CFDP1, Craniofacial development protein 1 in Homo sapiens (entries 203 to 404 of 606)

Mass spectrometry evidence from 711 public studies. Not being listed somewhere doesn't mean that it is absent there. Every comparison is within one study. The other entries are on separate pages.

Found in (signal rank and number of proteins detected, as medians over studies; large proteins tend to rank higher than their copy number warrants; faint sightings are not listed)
* OCI-AML2 cells | #2400 of 5200 (2 studies, 1400 to 3400)
* LS180 cells | #3500 of 11000 (1 study)
* Kasumi-1 cells | #2200 of 4500 (3 studies, 2100 to 3200)
* KG-1a cells | #2600 of 6000 (1 study)
* SK-OV-3 cells | #2100 of 3900 (3 studies, 1000 to 2900)
* MOLT-4 cells | #2500 of 5600 (2 studies, 2300 to 2700)
* colorectal adenoma | #2400 of 5200 (2 studies, 2200 to 2600)
* HEK293A cells | #2200 of 4400 (1 study)
* PNT1A cells | #2500 of 5300 (1 study)
* A549 cells | #2800 of 6900 (19 studies, middle half 2400 to 3100)
* A549-ACE2 cells (Homo sapiens with Severe acute respiratory syndrome-related coronavirus) | #2500 of 5700 (1 study)
* dermal microvascular endothelial cells | #2800 of 6700 (2 studies, 2600 to 2900)
* iPSC-derived neurons | #2800 of 6800 (6 studies, 1500 to 3400)
* retinal pigment epithelium | #2900 of 7100 (1 study)
* prostate cancer cells | #3100 of 8400 (2 studies, 1800 to 4400)
* Ewing sarcoma xenograft tumors (Homo sapiens with Mus musculus) | #2500 of 5600 (1 study)
* RS4;11 cells | #2600 of 5800 (1 study)
* A549 cells (Homo sapiens with Influenza A virus) | #3200 of 8600 (3 studies, 2800 to 4100)
* lung endothelial cells | #3100 of 8500 (1 study)
* skeletal muscle fibers | #1700 of 2400 (1 study)
* kidney | #2300 of 4500 (1 study)
* peripheral blood mononuclear cells | #2700 of 6100 (4 studies, 2100 to 3300)
* SW480 and SW620 cells | #2100 of 3700 (1 study)
* A549 cells (Homo sapiens with Severe acute respiratory syndrome coronavirus 2) | #2700 of 6000 (2 studies, 2500 to 2900)
* MDA-MB-231-LM2 cells | #2600 of 5600 (1 study)
* soleus muscle | #2600 of 5800 (1 study)
* aortic endothelial cells | #3200 of 8600 (1 study)
* SNU-C5 cells (Homo sapiens with Escherichia coli) | #3300 of 9100 (1 study)
* glioma stem cells | #3200 of 8500 (2 studies, 1600 to 4800)
* iPSC-derived myoblasts | #2600 of 5700 (1 study)
* chronic lymphocytic leukemia cells | #2200 of 4000 (2 studies, 2100 to 2300)
* PC-3 cells | #3000 of 7500 (5 studies, 2200 to 4200)
* hTERT RPE-1 cells | #3100 of 7800 (2 studies, 2600 to 3600)
* A549-ACE2 cells | #2600 of 5700 (3 studies, 2200 to 3400)
* SNU-C5 cells | #3100 of 8000 (1 study)
* pancreatic islets | #2500 of 5200 (2 studies, 2100 to 3000)
* A431/CCKBR cells | #2100 of 3500 (1 study)
* JeKo-1 cells | #2600 of 5500 (1 study)
* prostate cancer organoids | #3000 of 7100 (1 study)
* K562 cells | #2900 of 6900 (17 studies, middle half 2100 to 3600)
* cardiac endothelial cells | #3300 of 8400 (1 study)
* SKM-1 cells | #2800 of 6000 (1 study)
* BLM cells | #3100 of 7700 (1 study)
* naive pluripotent stem cells | #2300 of 4300 (1 study)
* Caco-2 cells | #2600 of 5200 (5 studies, 620 to 3700)
* iPSC-derived cortical neurons | #2700 of 5500 (2 studies, 2200 to 3100)
* RKO cells | #3000 of 7100 (4 studies, 2300 to 3600)
* Flp-In T-REx 293 cells | #3300 of 8300 (1 study)
* PSN1 cells | #3400 of 8900 (1 study)
* NB4 cells | #2800 of 6000 (1 study)
* neuroblastoma cells | #2200 of 3800 (1 study)
* TT cells | #3300 of 8100 (1 study)
* A2780 cells | #3100 of 7300 (3 studies, 2400 to 3300)
* thymus | #2000 of 3100 (1 study)
* OCI-Ly1 cells | #3200 of 7900 (1 study)
* valve interstitial cells | #3200 of 7600 (1 study)
* EOL-1 cells | #2800 of 5900 (1 study)
* U-87 MG cells | #3200 of 7900 (2 studies, 3100 to 3400)
* LNCaP cells | #2900 of 6400 (4 studies, 2500 to 3700)
* HCT116 cells | #2800 of 6000 (23 studies, middle half 2300 to 3200)
* endometrium | #2300 of 4000 (1 study)
* H1792 cells | #2000 of 2900 (1 study)
* AsPC-1 cells | #3000 of 6700 (1 study)
* liver endothelial cells | #3400 of 8400 (1 study)
* breast | #2800 of 5900 (1 study)
* NCI-H292 cells | #2900 of 6000 (1 study)
* Hep3B2.1-7 cells | #3000 of 6600 (1 study)
* Ramos cells | #2800 of 5500 (4 studies, 2200 to 4500)
* SK-N-BE(2) cells (Homo sapiens with Human alphaherpesvirus 3) | #2800 of 5600 (1 study)
* H1975 cells | #2000 of 3000 (1 study)
* A549-hACE2 cells | #3000 of 6700 (1 study)
* NCI-H1650 cells | #2200 of 3300 (1 study)
* Calu-3 cells | #3200 of 7400 (2 studies, 2200 to 4200)
* P12-ICHIKAWA cells | #2200 of 3300 (1 study)
* KYSE-270 cells | #3400 of 8300 (1 study)
* spleen | #2100 of 3200 (1 study)
* OKF6/TERT1 cells | #2400 of 4100 (1 study)
* KM12C cells | #3100 of 6800 (1 study)
* 1321N1 cells | #3900 of 11000 (1 study)
* HGEK-16 gingival keratinocytes | #2100 of 3100 (1 study)
* HEL92.1.7 cells | #2900 of 5800 (1 study)
* A549-hACE2 cells (Homo sapiens with Severe acute respiratory syndrome coronavirus 2) | #3100 of 6700 (1 study)
* ovarian clear cell carcinoma cells | #3000 of 6100 (1 study)
* Huh7 cells (Homo sapiens with Severe acute respiratory syndrome coronavirus 2) | #2900 of 5900 (2 studies, 2500 to 3400)
* colorectal cancer organoids | #3000 of 6300 (2 studies, 2900 to 3100)
* DKFZ-BT40 cells | #2900 of 5600 (1 study)
* ERα-CALUX cells | #2600 of 4700 (1 study)
* HT-1080 cells | #3500 of 8500 (2 studies, 2300 to 4700)
* iPSC-derived astrocytes (Homo sapiens with JC polyomavirus) | #3300 of 7600 (1 study)
* skin organoid epidermis | #3200 of 7100 (1 study)
* MKL-1 cells (Homo sapiens with Merkel cell polyomavirus) | #2400 of 3900 (1 study)
* QBI-293 cells | #3200 of 7000 (1 study)
* BJ-5ta cells | #3100 of 6400 (1 study)
* CHME3 cells | #2400 of 3800 (1 study)
* LS1034 cells | #3400 of 7900 (1 study)
* iPSC-derived astrocytes | #3200 of 6900 (2 studies)
* CD34+ hematopoietic stem/progenitor cells | #3200 of 7000 (1 study)
* CCRF-CEM cells | #2300 of 3600 (1 study)
* SK-N-SH cells (Homo sapiens with Japanese encephalitis virus) | #2200 of 3200 (1 study)
* COR-L24 cells | #3600 of 8500 (1 study)
* Caco-2 cells (Homo sapiens with Severe acute respiratory syndrome coronavirus 2) | #2800 of 5100 (4 studies, 1500 to 3700)
* NCI-H838 cells | #2200 of 3100 (1 study)
* MRC-5 cells | #3000 of 5900 (1 study)
* SNU-423 cells | #3200 of 6600 (1 study)
* Huh7 cells | #3400 of 7500 (8 studies, middle half 2300 to 3900)
* teratoma | #2300 of 3400 (1 study)
* A673 cells | #3000 of 5900 (2 studies, 2700 to 3400)
* Hs 578T cells | #3000 of 5800 (1 study)
* exocrine pancreas | #3200 of 6700 (1 study)
* blood outgrowth endothelial cells | #3600 of 8300 (1 study)
* fibroblasts | #3300 of 7000 (4 studies, 2600 to 3600)
* MRC-5 cells (Homo sapiens with Simian adenovirus Y25 with Severe acute respiratory syndrome coronavirus 2) | #3000 of 5900 (1 study)
* T24 cells | #3000 of 5700 (3 studies, 320 to 3900)
* blastocyst | #3000 of 5800 (1 study)
* urothelial cells | #3400 of 7500 (1 study)
* gastric cancer cell lines | #3500 of 7500 (1 study)
* cancer cell lines | #3300 of 6900 (2 studies, 3300 to 3400)
* THP-1 macrophages | #3000 of 5600 (4 studies, 1100 to 3500)
* SK-N-BE(2)-C cells | #2800 of 4700 (1 study)
* ES-2 cells | #2800 of 4800 (1 study)
* fibroblasts (Homo sapiens with Murine respirovirus) | #3500 of 7300 (1 study)
* lung | #4000 of 9800 (2 studies, 3600 to 4400)
* RPE1 cells | #2900 of 5100 (2 studies)
* cultured cancer cells | #3700 of 8300 (1 study)
* peripheral blood leukocytes | #2600 of 4100 (1 study)
* iPSC-derived endothelial cells | #3400 of 6700 (1 study)
* IGROV1 cells | #3000 of 5200 (1 study)
* dentate gyrus | #2900 of 4900 (1 study)
* enteroids | #3300 of 6300 (1 study)
* Huh7 cells (Homo sapiens with SARS coronavirus) | #3300 of 6500 (1 study)
* urothelial cells (Homo sapiens with BK polyomavirus) | #3600 of 7500 (1 study)
* myotubes | #2900 of 4800 (1 study)
* MCF10A cells | #3500 of 7200 (5 studies, 2200 to 4500)
* NCI-H660 cells | #4000 of 9500 (1 study)
* stem cell-derived cardiomyocyte aggregates | #2600 of 4000 (1 study)
* OCI-AML3 cells | #3000 of 5200 (2 studies, 2600 to 3500)
* monocytes | #2600 of 3900 (1 study)
* nasal epithelium ALI culture | #2800 of 4300 (1 study)
* kidney tubular epithelial cells | #4000 of 9200 (1 study)
* esophagus | #3200 of 5900 (2 studies, 2900 to 3600)
* memory T cells | #3100 of 5500 (1 study)
* mesenchymal stem cells | #3500 of 6900 (2 studies, 3000 to 4000)
* naive T cells | #3100 of 5400 (1 study)
* CD4+CCR6+ T cells | #3000 of 5000 (1 study)
* intermediate monocytes | #2800 of 4100 (1 study)
* pancreatic cancer cells | #3600 of 7000 (2 studies, 3100 to 4200)
* breast tumor | #3000 of 4900 (3 studies, 2200 to 4100)
* KURAMOCHI cells | #3100 of 5100 (1 study)
* keratinocytes | #2800 of 4200 (1 study)
* A-498 cells | #3700 of 7400 (1 study)
* vertebra | #3300 of 5700 (1 study)
* transplanted colon organoids | #3000 of 4700 (1 study)
* Calu-3 cells (Homo sapiens with Severe acute respiratory syndrome coronavirus 2) | #3800 of 7400 (3 studies, 2300 to 4000)
* kidney tubulointerstitium | #3600 of 6800 (1 study)
* OVSAHO cells | #3100 of 5000 (1 study)
* LGG275 astrocytoma cells | #3200 of 5300 (1 study)
* BT40 cells | #3000 of 4600 (1 study)
* ovarian tumor | #3800 of 7300 (3 studies, 3400 to 4600)
* RCC4 cells | #3500 of 6300 (1 study)
* HPAF-II cells | #3100 of 4900 (1 study)
* KG-1 cells | #3400 of 6000 (1 study)
* HFFF-TERT fibroblasts (Homo sapiens with Human betaherpesvirus 5) | #3700 of 7000 (2 studies, 3200 to 4200)
* liver metastasis | #3700 of 7000 (1 study)
* SU.86.86 cells | #3900 of 7900 (1 study)
* peripheral blood leukemia cells | #3300 of 5700 (2 studies, 3200 to 3500)
* OCI-AML5 cells | #3400 of 5900 (1 study)
* DKFZ-BT66 cells | #3400 of 5700 (1 study)
* HMy2.C1R cells | #3900 of 7700 (1 study)
* SKOV3-IP1 cells | #3500 of 6300 (1 study)
* nasal epithelium ALI culture (Homo sapiens with Severe acute respiratory syndrome coronavirus 2) | #2900 of 4300 (1 study)
* microglia | #3800 of 7200 (1 study)
* THP-1 macrophages (Homo sapiens with Vaccinia virus) | #3800 of 7200 (1 study)
* HL-60 cells | #3400 of 5700 (3 studies, 2900 to 3700)
* MM.1S cells | #3600 of 6400 (4 studies, 3200 to 4900)
* umbilical vein endothelial cells | #3500 of 5900 (3 studies, 1300 to 4300)
* astrocytes (Homo sapiens with Severe acute respiratory syndrome coronavirus 2) | #3400 of 5600 (1 study)
* AML blasts | #3300 of 5000 (1 study)
* CD8+ CAR-T cells | #3700 of 6400 (1 study)
* brain microvascular endothelial cells | #3700 of 6500 (2 studies, 3700 to 3800)
* foreskin fibroblasts | #3900 of 7200 (1 study)
* Mono-Mac-6 cells | #3600 of 6000 (1 study)
* SIG-M5 cells | #3500 of 5800 (1 study)
* PANC-1 cells | #4200 of 8400 (3 studies, 3800 to 4700)
* lung adenocarcinoma cells | #3900 of 7100 (2 studies, 3800 to 4000)
* PLB-985 cells | #3600 of 5900 (1 study)
* dermal fibroblasts | #3700 of 6400 (3 studies, 3100 to 5100)
* astrocytes (Homo sapiens with Human immunodeficiency virus 1 with Severe acute respiratory syndrome coronavirus 2) | #3500 of 5600 (1 study)
* SW1463 cells | #4300 of 8600 (1 study)
* HPNE cells | #3300 of 4900 (1 study)
* OV81.2 cells | #3900 of 7200 (1 study)
* pancreas | #3400 of 5400 (2 studies, 3000 to 3900)
* A375R cells | #3500 of 5600 (1 study)
* liver sinusoidal endothelial cells | #3900 of 6800 (1 study)
* WM239A cells | #4000 of 7200 (1 study)
* synovial membrane | #3900 of 7000 (1 study)
* LM3 cells | #3400 of 5300 (1 study)
* GAMG cells | #3900 of 7000 (2 studies, 3600 to 4300)
* SD-1 cells | #3600 of 5700 (1 study)
* MelJuSo cells | #3900 of 6700 (1 study)
* skin | #3400 of 5000 (2 studies, 3300 to 3500)
* articular chondrocytes | #4100 of 7200 (1 study)
* HFFF2 cells (Homo sapiens with Human betaherpesvirus 5) | #4000 of 6800 (1 study)